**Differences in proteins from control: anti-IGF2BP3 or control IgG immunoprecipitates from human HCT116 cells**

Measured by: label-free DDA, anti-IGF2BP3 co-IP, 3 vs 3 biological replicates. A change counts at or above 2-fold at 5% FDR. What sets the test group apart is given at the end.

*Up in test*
MCM10 (Protein MCM10 homolog) [Q7L590]: 2-fold, 3/3 agree.

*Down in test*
PARP1 (Poly [ADP-ribose] polymerase 1) [P09874]: 4.5-fold, 3/3 agree; E2F3 (Transcription factor E2F3) [O00716]: 2.8-fold, 3/3 agree; NPW (Neuropeptide W) [Q8N729]: 2.6-fold, 3/3 agree; MCL1 (Induced myeloid leukemia cell differentiation protein Mcl-1) [Q07820]: 2.5-fold, 3/3 agree; RBIS (Ribosomal biogenesis factor) [Q8N0T1]: 2.5-fold, 3/3 agree; DCAF13 (DDB1- and CUL4-associated factor 13) [Q9NV06]: 2.3-fold, 3/3 agree; RPAP2 (Putative RNA polymerase II subunit B1 CTD phosphatase RPAP2) [Q8IXW5]: 2.2-fold, 3/3 agree; BCL9L (B-cell CLL/lymphoma 9-like protein) [Q86UU0]: 2.2-fold, 3/3 agree; MDK (Midkine) [P21741]: 2.2-fold, 3/3 agree; EIF4E2 (Eukaryotic translation initiation factor 4E type 2) [O60573]: 2.2-fold, 3/3 agree; IGFBP2 (Insulin-like growth factor-binding protein 2) [P18065]: 2.1-fold, 2/2 agree; FAM83D (Protein FAM83D) [Q9H4H8]: 2.1-fold, 3/3 agree; PHRF1 (PHD and RING finger domain-containing protein 1) [Q9P1Y6]: 2.1-fold, 3/3 agree; GPN3 (GPN-loop GTPase 3) [Q9UHW5]: 2.1-fold, 2/2 agree; CIBAR1 (CBY1-interacting BAR domain-containing protein 1) [A1XBS5]: 2.1-fold, 3/3 agree; GIGYF2 (GRB10-interacting GYF protein 2) [Q6Y7W6]: 2.1-fold, 3/3 agree; PIH1D1 (PIH1 domain-containing protein 1) [Q9NWS0]: 2-fold, 3/3 agree.

The comparison: tunicamycin (4 h) vs DMSO, anti-IGF2BP3 pull-down. Endogenous IGF2BP3, an RNA-binding protein that binds mRNAs of unfolded protein response effectors, was immunoprecipitated from HCT116 colorectal carcinoma cells. Cells were treated with 5 µg/ml tunicamycin or DMSO vehicle for 4 h before lysis, and no RNase was applied. Tunicamycin blocks N-linked glycosylation and triggers ER stress, which also dampens global translation.

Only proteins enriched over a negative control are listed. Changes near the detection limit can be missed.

The proteins recovered at lower levels after tunicamycin include short-lived regulators such as MCL1 and E2F3, and secreted proteins such as midkine and IGFBP2, which depend on the endoplasmic reticulum. These drops may reflect lower cellular amounts under ER stress rather than weaker binding to IGF2BP3, because total protein levels were not measured alongside.